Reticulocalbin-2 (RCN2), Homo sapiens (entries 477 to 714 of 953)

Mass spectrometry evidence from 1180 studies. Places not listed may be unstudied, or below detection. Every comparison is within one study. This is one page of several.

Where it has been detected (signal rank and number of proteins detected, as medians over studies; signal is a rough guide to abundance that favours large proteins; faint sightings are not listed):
RS4;11 cells: no. 2000 of 5800 (1 study)
CCRF-CEM cells: no. 1600 of 3600 (1 study)
HFE145 cells: no. 1300 of 2400 (1 study)
placental villi: no. 1500 of 3200 (1 study)
proximal tubular epithelial cells: no. 2100 of 6400 (1 study)
U937 cells: no. 2000 of 5400 (6 studies, 1200 to 2500)
UPMM3 cells: no. 1500 of 3200 (1 study)
NCI-H660 cells: no. 2600 of 9500 (1 study)
endothelial cells: no. 1800 of 4300 (1 study)
brain endothelial cells: no. 2500 of 8500 (1 study)
peripheral blood leukemia cells: no. 2000 of 5600 (3 studies, 1900 to 2100)
temporal lobe: no. 1700 of 3800 (1 study)
craniopharyngioma: no. 2000 of 5300 (1 study)
low-grade serous ovarian carcinoma cell lines: no. 2000 of 5500 (1 study)
ME-1 cells: no. 2100 of 5800 (1 study)
skin tumor: no. 2200 of 6500 (1 study)
EGI-1 cells: no. 2100 of 5800 (1 study)
OPM-2 cells: no. 2500 of 8100 (1 study)
aortic valve: no. 1700 of 3800 (1 study)
dermal microvascular endothelial cells: no. 2200 of 6700 (2 studies, 980 to 3500)
SW48 cells: no. 1600 of 3400 (1 study)
cerebellum: no. 1700 of 3700 (5 studies, 1000 to 2100)
kidney endothelial cells: no. 2500 of 8500 (1 study)
frontal cortex: no. 1700 of 3900 (4 studies, 890 to 3400)
trophoblast stem cells: no. 2000 of 5200 (2 studies, 660 to 3300)
lung: no. 1900 of 4700 (7 studies, 1300 to 3000)
MDA-MB-231-LM2 cells: no. 2100 of 5600 (1 study)
occipital artery: no. 1800 of 4200 (1 study)
HPDE cells: no. 1400 of 2500 (1 study)
placenta: no. 1100 of 1600 (3 studies, 680 to 1700)
MOLT-16 cells: no. 1600 of 3400 (1 study)
iPSC-derived macrophages: no. 2200 of 6100 (2 studies, 1600 to 2800)
urinary bladder: no. 1900 of 4600 (1 study)
EOL-1 cells: no. 2100 of 5900 (1 study)
RPTEC/TERT1 cells: no. 1600 of 3300 (2 studies, 1500 to 1700)
melanoma: no. 2400 of 7400 (2 studies, 1400 to 3400)
LS180 cells: no. 2900 of 11000 (1 study)
cardiac fibroblasts: no. 1600 of 3200 (2 studies, 1200 to 2000)
soleus muscle: no. 1900 of 4700 (2 studies, 1700 to 2100)
semen: no. 1200 of 1800 (1 study)
LM3 cells: no. 2000 of 5300 (1 study)
intracellular in epithelial cells (Pseudomonas aeruginosa with Homo sapiens): no. 1800 of 4200 (1 study)
foreskin fibroblasts: no. 2000 of 5100 (2 studies, 1300 to 2700)
peripheral blood AML blasts: no. 2100 of 5500 (1 study)
hepatocyte-like cells: no. 1600 of 3300 (1 study)
A-498 cells: no. 2400 of 7400 (1 study)
skeletal muscle fibers: no. 1300 of 2200 (4 studies, 960 to 1500)
IGROV1 cells: no. 2100 of 5200 (1 study)
QH cells: no. 1700 of 3500 (1 study)
NCI-H1975 cells: no. 2600 of 7900 (1 study)
LS174T cells: no. 2000 of 4700 (2 studies, 1500 to 2400)
SUIT-2 cells: no. 1300 of 2100 (1 study)
lung tumor: no. 2000 of 4700 (5 studies, 1600 to 4000)
myospheres: no. 1400 of 2500 (1 study)
adrenal medulla: no. 1400 of 2400 (1 study)
H4 cells: no. 2100 of 5100 (1 study)
ChiPS4 cells: no. 1800 of 3900 (1 study)
subcutaneous adipose tissue: no. 1800 of 3900 (2 studies, 1000 to 2600)
OE33 cells: no. 2000 of 4600 (2 studies, 1600 to 2300)
amniotic fluid cells: no. 1500 of 2700 (1 study)
NCI-H929 cells: no. 2700 of 8500 (1 study)
NCI-H292 cells: no. 1300 of 2000 (1 study)
pancreatic tumor stroma: no. 1300 of 1900 (1 study)
JeKo-1 cells: no. 2200 of 5500 (1 study)
K562 cells: no. 2300 of 6200 (19 studies, middle half 1800 to 2900)
A549 cells (Homo sapiens with Influenza B virus): no. 2100 of 5300 (1 study)
SNU-387 cells: no. 2300 of 6300 (2 studies, 2100 to 2600)
cultured cancer cells: no. 2700 of 8300 (1 study)
SW480 cells: no. 2500 of 6900 (7 studies, 1900 to 4400)
skeletal muscle: no. 1600 of 2900 (8 studies, middle half 1300 to 2800)
kidney: no. 1600 of 3100 (4 studies, 890 to 4100)
OE19 cells: no. 1700 of 3200 (1 study)
Caki-2 cells: no. 1700 of 3300 (1 study)
SET-2 cells: no. 2300 of 5900 (1 study)
ileum: no. 1800 of 3500 (1 study)
colorectal tumor: no. 2100 of 5100 (4 studies, 1700 to 2600)
786-O cells: no. 1400 of 2200 (1 study)
type 2 skeletal muscle fibers: no. 1300 of 1900 (1 study)
myotubes: no. 1800 of 3500 (2 studies, 1300 to 2200)
OVSAHO cells: no. 2100 of 5000 (1 study)
visceral adipose tissue: no. 1500 of 2400 (2 studies, 1300 to 1600)
BEAS-2B cells: no. 1500 of 2500 (1 study)
differentiated neurons: no. 1700 of 3200 (1 study)
brain microvascular endothelial cells: no. 2100 of 4900 (5 studies, 1100 to 2200)
SNU-423 cells: no. 2500 of 6600 (1 study)
hippocampal graft (Homo sapiens with Mus musculus): no. 2600 of 7600 (1 study)
HCA2 fibroblasts: no. 1300 of 2000 (1 study)
143B cells: no. 2000 of 4500 (1 study)
infrarenal aorta: no. 1500 of 2300 (1 study)
AML cells: no. 2300 of 5700 (3 studies, 2200 to 2600)
hTERT-BJ-5ta fibroblasts: no. 1500 of 2300 (1 study)
liver sinusoidal endothelial cells: no. 2600 of 6800 (1 study)
peripheral blood mononuclear cells: no. 2400 of 6100 (4 studies, 1400 to 3500)
NCI-H838 cells: no. 1800 of 3100 (1 study)
QBI-293 cells: no. 2600 of 7000 (1 study)
PL45 cells: no. 1600 of 2500 (1 study)
breast tumor: no. 2000 of 4000 (4 studies, 1000 to 3100)
C3A cells: no. 1800 of 3400 (1 study)
bone marrow plasma cells: no. 2400 of 5900 (1 study)
AC16 cells (Homo sapiens with Severe acute respiratory syndrome coronavirus 2): no. 2100 of 4400 (1 study)
peripheral blood leukocytes: no. 2000 of 4100 (1 study)
Hs 766T cells: no. 1600 of 2400 (2 studies, 1400 to 1700)
placental villi (Homo sapiens with Zika virus): no. 1800 of 3200 (1 study)
ML-2 cells: no. 2400 of 5800 (1 study)
MV4-11 cells: no. 2300 of 5200 (4 studies, 1500 to 3300)
MDA-MB-468 cells: no. 2500 of 6200 (4 studies, 1900 to 3200)
BLM cells: no. 2800 of 7700 (1 study)
SW1710 cells: no. 1600 of 2500 (1 study)
SIG-M5 cells: no. 2500 of 5800 (1 study)
Caco-2 cells: no. 2400 of 5700 (4 studies, 1600 to 3900)
SCC-25 cells: no. 1800 of 3300 (1 study)
NCI-H1650 cells: no. 1900 of 3300 (1 study)
platelets: no. 1900 of 3300 (2 studies, 1800 to 1900)
BxPC-3 cells: no. 1700 of 2800 (2 studies, 1200 to 2300)
skeletal muscle myotubes: no. 1900 of 3600 (1 study)
WaGa cells (Homo sapiens with Merkel cell polyomavirus): no. 2100 of 4200 (1 study)
HCCLM3 cells: no. 2500 of 5800 (1 study)
low-grade serous ovarian cancer cells: no. 1900 of 3400 (1 study)
92-1 cells: no. 1800 of 2900 (1 study)
JJN-3 cells: no. 3000 of 8400 (1 study)
ovarian clear cell carcinoma cells: no. 2600 of 6100 (1 study)
skin: no. 2000 of 3700 (5 studies, 760 to 3200)
OCI-AML5 cells: no. 2500 of 5900 (1 study)
jejunal mucosa: no. 2600 of 6400 (1 study)
SW480 and SW620 cells: no. 2000 of 3700 (1 study)
monocyte-derived macrophages: no. 2500 of 5700 (6 studies, 1400 to 3100)
UT-7 cells: no. 2500 of 5900 (1 study)
temporal artery: no. 2100 of 4200 (1 study)
brainstem: no. 2100 of 4000 (1 study)
cortical plate: no. 1700 of 2600 (1 study)
epithelial cells: no. 1800 of 2900 (1 study)
BT-474 cells: no. 2500 of 5800 (4 studies, 1400 to 3000)
UPMD2 cells: no. 1900 of 3200 (1 study)
VM-Cub-1 cells: no. 1600 of 2400 (1 study)
tumor pericytes: no. 2500 of 5600 (1 study)
CHME3 cells: no. 2100 of 3800 (1 study)
blood platelets: no. 2000 of 3700 (2 studies, 1800 to 2300)
HepaRG cells: no. 1700 of 2400 (1 study)
dentate gyrus: no. 2400 of 4900 (1 study)
PL-21 cells: no. 2600 of 5700 (1 study)
OCI-AML2 cells: no. 2300 of 4400 (2 studies, 1500 to 3000)
ventricular zone: no. 1700 of 2600 (1 study)
tumor: no. 2700 of 6200 (1 study)
HBEC3-KT cells: no. 2300 of 4600 (1 study)
SK-OV-3 cells: no. 2100 of 3900 (5 studies, 530 to 2900)
mitral valve: no. 1900 of 3000 (1 study)
ACH-3P cells: no. 1700 of 2600 (1 study)
monocytes: no. 2100 of 3900 (1 study)
fibroblastic foci: no. 1800 of 2700 (1 study)
tear fluid: no. 1900 of 3200 (2 studies, 1800 to 2100)
colon goblet cells: no. 2800 of 6800 (1 study)
mature monocyte-derived dendritic cells (Homo sapiens with human herpesvirus 1): no. 2100 of 3800 (1 study)
T cells: no. 2300 of 4600 (2 studies, 2200 to 2500)
THP-1 macrophages (Homo sapiens with Vaccinia virus): no. 2900 of 7200 (1 study)
AML blasts: no. 2500 of 5000 (1 study)
HEK293A cells: no. 2300 of 4400 (1 study)
UM-UC-3 cells: no. 2500 of 5200 (1 study)
synovial membrane: no. 2900 of 7000 (1 study)
THP-1 cells (Homo sapiens with Semliki Forest virus): no. 2400 of 4900 (1 study)
oral squamous cell carcinoma: no. 2400 of 4600 (1 study)
monocyte-derived mature dendritic cells: no. 2200 of 3900 (1 study)
MOLM-13 cells: no. 3100 of 7600 (2 studies, 3000 to 3100)
femoral artery: no. 2100 of 3600 (1 study)
cardiac microtissue: no. 2000 of 3300 (1 study)
HK-2 cells (Homo sapiens with Severe acute respiratory syndrome coronavirus 2): no. 2300 of 4300 (1 study)
choroid plexus organoids: no. 2800 of 6300 (1 study)
kidney tubulointerstitium: no. 2900 of 6800 (1 study)
myocardium: no. 2700 of 6000 (1 study)
U1 cells (Homo sapiens with Human immunodeficiency virus 1): no. 2900 of 6400 (1 study)
monocyte-derived mature dendritic cells (Homo sapiens with Human alphaherpesvirus 1): no. 2200 of 3900 (1 study)
Ramos cells: no. 2700 of 5500 (4 studies, 1900 to 3700)
tonsil: no. 2500 of 5000 (1 study)
thyroid gland: no. 2300 of 4100 (2 studies)
ABC-1 cells: no. 2100 of 3300 (1 study)
patient-derived tumoroids: no. 3000 of 6600 (1 study)
anterior lens capsule: no. 2700 of 5500 (1 study)
esophagus: no. 2200 of 3800 (2 studies, 1000 to 3500)
H460 cells: no. 2500 of 4800 (2 studies, 740 to 4300)
CD4+ T cells: no. 3200 of 7700 (2 studies, 2700 to 3800)
carotid atherosclerotic plaque: no. 2500 of 4400 (1 study)
paraganglioma: no. 2200 of 3500 (1 study)
VL-17A cells: no. 2900 of 6100 (1 study)
OCI-AML3 cells: no. 2400 of 4100 (3 studies, 1900 to 3900)
epidermis of skin equivalent: no. 2200 of 3700 (1 study)
iPSC-derived microglia: no. 2100 of 3100 (3 studies, 1200 to 3500)
HEL92.1.7 cells: no. 2900 of 5800 (1 study)
MEG-01 cells: no. 3200 of 7300 (2 studies, 2700 to 3700)
organotypic epidermis: no. 3100 of 6700 (1 study)
neuroepithelial stem cells: no. 2200 of 3200 (1 study)
stratum corneum: no. 2200 of 3500 (1 study)
mature monocyte-derived dendritic cells (Homo sapiens with human herpesvirus 2): no. 2300 of 3800 (1 study)
pancreatic neuroendocrine neoplasm: no. 3200 of 7000 (1 study)
KM12C cells: no. 3100 of 6800 (1 study)
PeTa cells: no. 2300 of 3700 (1 study)
endometrium: no. 2400 of 4000 (1 study)
CD34+ bone marrow cells: no. 2500 of 4100 (1 study)
CaOV3 cells: no. 2800 of 5000 (1 study)
LX-2 cells: no. 3300 of 7300 (2 studies, 2800 to 3800)
monocyte-derived mature dendritic cells (Homo sapiens with Human alphaherpesvirus 2): no. 2400 of 3900 (1 study)
jejunal enterocytes: no. 3100 of 6200 (1 study)
mature monocyte-derived dendritic cells: no. 2400 of 3800 (1 study)
KM12SM cells: no. 3200 of 6700 (1 study)
HMEC-1 cells: no. 2300 of 3300 (1 study)
breast: no. 3200 of 6600 (2 studies, 2400 to 4000)
intestinal organoid monolayers (Homo sapiens with microbial community): no. 3100 of 6300 (1 study)
mammary epithelial and breast cancer cell lines: no. 2600 of 4300 (1 study)
liver spheroids: no. 3100 of 5900 (1 study)
liver: no. 2800 of 4900 (9 studies, middle half 1900 to 3000)
memory T cells: no. 3000 of 5500 (1 study)
JHOC-5 cells: no. 3400 of 6900 (2 studies, 2800 to 4000)
prostate cancer organoids: no. 3400 of 7100 (1 study)
1321N1 cells: no. 4300 of 11000 (1 study)
iPSC-derived endothelial cells: no. 3400 of 6700 (1 study)
colon mucosa: no. 2700 of 4200 (3 studies, 2100 to 2900)
colon: no. 2800 of 4600 (4 studies, 2700 to 3000)
pancreas: no. 3400 of 6300 (2 studies, 3000 to 3900)
KM12 cells: no. 3200 of 5500 (2 studies, 1900 to 4600)
pancreatic stroma: no. 3200 of 5300 (1 study)
hepatocytes: no. 2900 of 4500 (1 study)
NIH:OVCAR-3 cells: no. 3100 of 4900 (1 study)
SD-1 cells: no. 3400 of 5700 (1 study)
pancreatic islets: no. 3800 of 6900 (1 study)
ES-2 cells: no. 3200 of 4800 (1 study)
transplanted colon organoids: no. 3100 of 4700 (1 study)
KM12L4a cells: no. 3400 of 5600 (1 study)
K029A cells: no. 3800 of 6600 (1 study)
naive T cells: no. 3400 of 5400 (1 study)
exocrine pancreas: no. 3600 of 5800 (2 studies, 3200 to 4100)
gingival fibroblasts (Homo sapiens with Human alphaherpesvirus 1): no. 3400 of 5200 (1 study)
right atrium: no. 3500 of 5200 (2 studies, 3300 to 3700)
kidney cortex: no. 3800 of 6200 (1 study)
exocrine pancreas parenchyma: no. 3700 of 5900 (1 study)
Mono-Mac-6 cells: no. 3800 of 6000 (1 study)
CD34+ hematopoietic stem/progenitor cells: no. 4100 of 7000 (1 study)
pleura: no. 3700 of 5500 (1 study)
SW1463 cells: no. 4700 of 8600 (1 study)

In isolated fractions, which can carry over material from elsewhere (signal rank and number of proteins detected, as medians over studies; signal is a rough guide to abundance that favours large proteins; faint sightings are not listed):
neuroblastoma xenograft, plasma membrane: no. 72 of 4300 (1 study)
HEK293T cells, SEC61b-positive ER membrane vesicles: no. 100 of 1700 (1 study)